## Mus musculus Cilia- and flagella-associated protein 20 (Cfap20)

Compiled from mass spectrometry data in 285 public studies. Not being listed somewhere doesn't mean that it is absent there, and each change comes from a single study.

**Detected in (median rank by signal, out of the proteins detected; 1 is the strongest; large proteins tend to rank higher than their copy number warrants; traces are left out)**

* sperm — rank 670 of 4600 (2 studies, 440 to 910)
* round spermatids — rank 1500 of 6100 (2 studies, 1400 to 1500)
* inhibitory forebrain neurons — rank 1200 of 3800 (1 study)
* pluripotent stem cells — rank 1700 of 7000 (1 study)
* forebrain excitatory neurons — rank 1500 of 4700 (1 study)
* spinal cord stem cell cultures — rank 1500 of 4900 (1 study)
* testis — rank 1600 of 5900 (7 studies, 470 to 3600)
* fetal liver HSPCs — rank 1400 of 3800 (1 study)
* hepatoma cells — rank 2100 of 8600 (1 study)
* neuroblastoma tumor — rank 2100 of 8200 (2 studies, 2100 to 2200)
* E0771 cells — rank 1900 of 6000 (1 study)
* KPK cells — rank 1500 of 3700 (1 study)
* mini-oocytes — rank 2000 of 6000 (1 study)
* CGR8 cells — rank 2000 of 6000 (1 study)
* MEF cells — rank 1900 of 5100 (1 study)
* marginal zone B cells — rank 1900 of 4900 (1 study)
* splenic marginal zone B cells — rank 1900 of 4900 (1 study)
* retina — rank 1900 of 4800 (7 studies, 1400 to 2600)
* KP-1 cells — rank 1700 of 3600 (1 study)
* tenocytes — rank 2200 of 6200 (1 study)
* B16-F10 cells — rank 2400 of 7400 (1 study)
* BMA3.1A7 cells — rank 2100 of 5500 (1 study)
* neural retina — rank 2300 of 6200 (2 studies)
* CD8+ T cells — rank 2400 of 6700 (11 studies, middle half 2100 to 2700)
* dorsal root ganglion — rank 2600 of 7900 (3 studies, 2600 to 3900)
* Neuro-2a cells — rank 2400 of 6900 (3 studies, 2400 to 4000)
* IMG microglial cells — rank 2600 of 7700 (2 studies, 1900 to 3300)
* BV-2 cells — rank 2500 of 7100 (2 studies, 2200 to 2800)
* C2C12 cells — rank 2400 of 6100 (2 studies, 1400 to 3300)
* cardiac outflow tract — rank 2400 of 6200 (1 study)
* naive CD4+ T cells — rank 2000 of 4200 (2 studies, 1300 to 2800)
* Pfa1 cells — rank 2000 of 4100 (1 study)
* cortical neurons — rank 2500 of 6000 (5 studies, 780 to 5600)
* midbrain — rank 2300 of 5100 (1 study)
* CD4+ T cells — rank 2700 of 7100 (6 studies, 1600 to 4000)
* lens fiber cells — rank 1600 of 2400 (1 study)
* tail tendon — rank 1600 of 2300 (1 study)
* full-grown oocytes — rank 2100 of 4200 (1 study)
* thymus — rank 2900 of 7900 (2 studies)
* T-cell blasts — rank 2100 of 4100 (1 study)
* lymph node T cells — rank 2800 of 7000 (1 study)
* induced regulatory T cells — rank 2000 of 3800 (1 study)
* embryonic fibroblasts — rank 2700 of 6400 (16 studies, middle half 2400 to 3200)
* embryo — rank 2500 of 5400 (2 studies, 2200 to 2800)
* cortical cultures — rank 2200 of 4200 (1 study)
* γδT17 cells — rank 2700 of 6100 (1 study)
* astrocytes — rank 2800 of 6800 (2 studies, 2600 to 3100)
* T cells — rank 2800 of 6800 (2 studies, 2600 to 3000)
* immortalized bone marrow-derived macrophages — rank 2800 of 6300 (1 study)
* head — rank 2700 of 5800 (1 study)
* embryonic stem cells — rank 2600 of 5300 (19 studies, middle half 2200 to 3100)
* embryonic cerebral cortex — rank 2800 of 6200 (2 studies, 2200 to 3300)
* activated B cells — rank 3100 of 7800 (2 studies, 2700 to 3500)
* neocortex — rank 2500 of 5100 (1 study)
* lung — rank 2800 of 6500 (12 studies, middle half 2600 to 3200)
* jejunum — rank 3100 of 7600 (2 studies, 2100 to 4200)
* primary myoblasts — rank 2800 of 6000 (1 study)
* bone marrow — rank 3100 of 7600 (2 studies, 2700 to 3600)
* cerebellum — rank 2900 of 6600 (5 studies, 1900 to 3400)
* cortical cultures (Mus musculus with Human alphaherpesvirus 1) — rank 2300 of 4100 (1 study)
* primary neurons — rank 3500 of 9200 (1 study)
* ovary — rank 3000 of 6900 (2 studies, 3000 to 3100)
* naive CD8+ T cells — rank 2500 of 4700 (2 studies, 2400 to 2600)
* Hepa 1-6 cells — rank 3200 of 7800 (1 study)
* spinal cord macrophages — rank 3400 of 8400 (1 study)
* B16 cells — rank 2700 of 5600 (1 study)
* cortical thymic epithelial cells — rank 2000 of 2900 (1 study)
* paw skin — rank 3100 of 6900 (2 studies, 2800 to 3400)
* J774A.1 cells — rank 2900 of 5900 (1 study)
* NIH-3T3 cells — rank 2900 of 5800 (2 studies, 2800 to 3000)
* alveolar type 2 cells — rank 2300 of 3700 (1 study)
* anterior presomitic mesoderm — rank 3300 of 7500 (1 study)
* pancreatic cancer organoids — rank 2700 of 5100 (1 study)
* brain endothelial cells — rank 3000 of 6400 (2 studies, 2800 to 3300)
* Hoxb8 progenitor cells — rank 2600 of 4800 (1 study)
* microglia — rank 3100 of 6700 (6 studies, 2000 to 3400)
* posterior presomitic mesoderm — rank 3300 of 7400 (1 study)
* natural killer cells — rank 2600 of 4600 (2 studies, 2500 to 2700)
* spinal cord neural stem cells — rank 2800 of 5400 (1 study)
* skin fibroblasts — rank 2800 of 5400 (1 study)
* fibroblasts — rank 3400 of 7900 (1 study)
* muscle stem cells — rank 3000 of 5900 (2 studies, 2400 to 3600)
* colon epithelial cells — rank 2700 of 4700 (2 studies, 2100 to 3200)
* retinal progenitor cells — rank 2700 of 4700 (1 study)
* spleen — rank 3500 of 8100 (7 studies, 2500 to 5400)
* spleen B cells — rank 3000 of 5900 (2 studies, 2800 to 3100)
* colon — rank 3700 of 8800 (3 studies, 3100 to 4500)
* alveolar macrophages — rank 2500 of 4000 (1 study)
* cytotoxic T cells — rank 3100 of 6400 (4 studies, 3000 to 3200)
* somites — rank 3400 of 7500 (1 study)
* lung neutrophils — rank 2500 of 4000 (2 studies, 2400 to 2600)
* glomeruli — rank 3900 of 9700 (1 study)
* splenic red pulp macrophages — rank 3200 of 6400 (1 study)
* bone marrow-derived macrophages — rank 3200 of 6300 (6 studies, 2900 to 3900)
* cultured microglia — rank 3400 of 7000 (1 study)
* heart — rank 3100 of 5800 (2 studies, 2500 to 3700)
* nucleus pulposus — rank 2700 of 4300 (1 study)
* forebrain — rank 3600 of 7600 (1 study)
* RAW264.7 cells — rank 3200 of 6200 (1 study)
* sciatic nerve — rank 3500 of 7000 (3 studies, 2700 to 3700)
* Th2 cells — rank 3500 of 7200 (2 studies, 3300 to 3800)
* LLC cells — rank 3100 of 5500 (1 study)
* lung adenocarcinoma cells — rank 3100 of 5500 (1 study)
* calvarial osteoblasts — rank 2900 of 4800 (1 study)
* LM3 cells — rank 3200 of 5800 (1 study)
* MH22a cells — rank 3300 of 6300 (1 study)
* peritoneal macrophages — rank 3500 of 6800 (1 study)
* blood myeloid cells — rank 3300 of 6000 (1 study)
* B cells — rank 3500 of 6800 (2 studies, 2900 to 4100)
* preMegE bone marrow progenitors — rank 2800 of 4200 (1 study)
* spermatocytes — rank 3600 of 7000 (1 study)
* pancreatic islets — rank 4000 of 8400 (3 studies, 3600 to 4700)
* gastruloids — rank 3100 of 5000 (1 study)
* Paneth cells — rank 3000 of 4600 (1 study)
* stomach — rank 3900 of 7700 (3 studies, 3500 to 4400)
* Th17 cells — rank 3000 of 4600 (2 studies, 2100 to 4000)
* striatum — rank 3400 of 5800 (2 studies, 2600 to 4300)
* preosteoclasts — rank 3400 of 5600 (1 study)
* bEnd.3 cells — rank 3300 of 5300 (2 studies, 3000 to 3700)
* thalamus — rank 4300 of 8800 (1 study)
* spermatogonia — rank 3500 of 5900 (2 studies, 2900 to 4200)
* immortalized macrophages — rank 3200 of 4900 (1 study)
* epididymal white adipose tissue — rank 3600 of 5900 (2 studies, 2800 to 4300)
* small cell lung cancer cells — rank 3500 of 5700 (1 study)
* thoracic aorta — rank 4200 of 7900 (1 study)
* hematopoietic progenitor cells — rank 3800 of 6600 (1 study)
* NSC-34 cells — rank 3800 of 6300 (1 study)
* activated splenocytes — rank 3400 of 5000 (1 study)
* brain — rank 3900 of 6900 (12 studies, middle half 3500 to 4500)
* Ba/F3 cells — rank 3600 of 5700 (1 study)
* activated CD4+ T cells — rank 3300 of 4800 (1 study)
* hypothalamus — rank 4000 of 7100 (2 studies, 3700 to 4400)
* intestinal epithelial cells — rank 4100 of 7300 (1 study)
* large intestine — rank 4100 of 7300 (1 study)
* pancreatic cancer cells — rank 4100 of 7100 (1 study)
* iKras PDAC cells — rank 3500 of 5100 (1 study)
* adipose tissue — rank 4000 of 6500 (1 study)
* colon epithelium (Mus musculus with Citrobacter rodentium) — rank 3900 of 6300 (1 study)
* podocytes — rank 4300 of 7400 (1 study)
* liver — rank 4200 of 7000 (9 studies, middle half 3600 to 4700)
* pancreatic epithelial cells — rank 3700 of 5400 (1 study)
* kidney tubules — rank 4100 of 6600 (1 study)
* embryo head — rank 4400 of 7400 (1 study)
* MutuDC cells — rank 4100 of 6400 (1 study)
* blood progenitor cells — rank 4700 of 8300 (1 study)
* cerebral cortex — rank 4300 of 6800 (1 study)
* distal colon — rank 4100 of 6000 (1 study)
* diaphragm — rank 4100 of 6100 (1 study)
* hippocampus — rank 4400 of 6800 (6 studies, 3300 to 5400)
* pelvis — rank 4200 of 6100 (1 study)
* ML-1 cells — rank 4500 of 7000 (1 study)
* cortical astrocytes — rank 4300 of 6500 (1 study)
* N9 microglia — rank 4300 of 6300 (1 study)
* proximal colon — rank 4200 of 5900 (1 study)
* intestine — rank 4900 of 8000 (1 study)
* prefrontal cortex — rank 4400 of 6400 (1 study)
* lung fibroblasts — rank 4700 of 7100 (1 study)
* small intestine — rank 4700 of 6900 (1 study)
* kidney glomerulus — rank 5500 of 8800 (1 study)
* subcutaneous adipose tissue — rank 5500 of 8700 (1 study)
* visceral adipose tissue — rank 5600 of 8700 (1 study)

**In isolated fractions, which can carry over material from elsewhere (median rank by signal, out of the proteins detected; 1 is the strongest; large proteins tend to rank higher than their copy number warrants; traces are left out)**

* embryonic stem cells, chromatin — rank 880 of 6100 (2 studies, 730 to 1000)
* C2C12 cells, cytoplasm — rank 1300 of 6900 (1 study)
* C2C12 cells, nucleus — rank 1300 of 5800 (1 study)
* embryonic stem cells, nucleus — rank 1100 of 4200 (1 study)
* stem cells, chromatin — rank 1100 of 4300 (1 study)
* mesothelial cells, cytosol — rank 1200 of 4200 (1 study)
* mesothelial cells, membranes — rank 1500 of 6000 (1 study)
* bone marrow, cytoplasm — rank 2100 of 8000 (1 study)
* brain microvessels, microvascular fragments — rank 2600 of 9100 (1 study)

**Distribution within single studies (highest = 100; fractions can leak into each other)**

* microglia 100, BV-2 cells 50, cultured microglia 19
* brain 100, bone marrow 66, lung 63, large intestine 55, down to kidney 25
* paw skin 100, sciatic nerve 67, dorsal root ganglion 66, dorsal spinal cord 39
* fractions of 4T1 cells: 2800 g pellet 100, large extracellular vesicles 99, blebbisomes 64, small extracellular vesicles 58, down to motile vesicles 37

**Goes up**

* C2C12 mouse myoblast cell lysates; Igf2 GGCT motif deletion vs wild type: 2.5×
* mouse embryonic stem cell-derived gastruloids; 72 h vs 0 h: 1.6× (n=3)
* mouse embryonic stem cell-derived gastruloids; 120 h vs 0 h: 1.6× (n=3)
* immortalized mouse macrophages with CRISPR MARCKS knockout; LPS (24 h) vs untreated, in MARCKS knockout cells: 2.5× (n=3)
* liver of mice; advanced NASH (fibrotic) vs normal: 4.8× (n=8)
* right ventricle of mice; Pkp2 conditional knockout vs control: 1.3× (n=5)
* sorted male germ cells from mouse testis; early diplotene vs late pachytene spermatocytes: 3.5× (n=3)

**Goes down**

* primary B cells from mouse lymph nodes; activated vs naive: 1.7× (n=3)
* CD19+ B cells sorted from lymph nodes of adult C57BL/6 mice; LPS and IL-4 (24 h) vs naive: 1.6× (n=3)
* B cells purified from lymph nodes of adult C57BL/6 mice; anti-CD40 + IL-4 (40 h) vs naive: 1.6× (n=3)
* B cells purified from lymph nodes of adult C57BL/6 mice; anti-IgM + IL-4 (40 h) vs naive: 1.5× (n=3)
* membrane fraction of bone marrow cells from INR leukemic mice co-cultured with bone marrow endothelial cells; Compound 27 Elovl1 inhibitor (7 days) vs vehicle: 1.5× (n=3)
* primary CD4+ T cells from mice transduced with an empty vector; CD3/CD28 activation for 48 h vs non-stimulated, empty vector: 1.6× (n=4)
* CD8 T cells from spleen of mice; Ant2 knockout vs wild type: quantified only in Wild type (n=5)
* kidney of C57BL/6J mice; 4 weeks vs 1 week of age: 2.7× (n=10)
* oocytes isolated from mouse ovaries; postnatal day 5 vs day 2: 2.8× (n=6)
* testis of 11-month-old male mice; human aromatase overexpression (AROM+) vs wild type: 1.6× (n=3)
* testis of six-week-old male C57 mice; NHWD870 (4 mg/kg, 3 weeks) vs untreated: 1.4× (n=3)

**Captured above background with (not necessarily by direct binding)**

* streptavidin pull-downs from mouse embryonic stem cells; mTurbo-RBM7 (10 min biotin) vs untagged cells (10 min biotin): 2.9× (n=3)
* ChIP pull-downs of crosslinked chromatin from mouse liver; TRF2 ChIP vs IgG ChIP: quantified only in TRF2 ChIP (n=4)

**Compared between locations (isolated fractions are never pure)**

* extracellular vesicles from mouse 4T1 breast cancer cells; MoVes vs large EVs: 3× lower (n=3)
* Mus musculus; cerebellum vs frontal cortex: 1.8× higher (n=8)
* Mus musculus; dorsal spinal cord vs dorsal root ganglia: 1.7× lower (n=6)
* mouse neural stem cells; nucleus vs whole cell input: 1.5× higher (n=4)
* Mus musculus; pDC vs cDC1: 2.1× higher (n=4)
* Mus musculus T-cell blasts; exosomes vs parental cell lysate: 2.5× lower (n=3)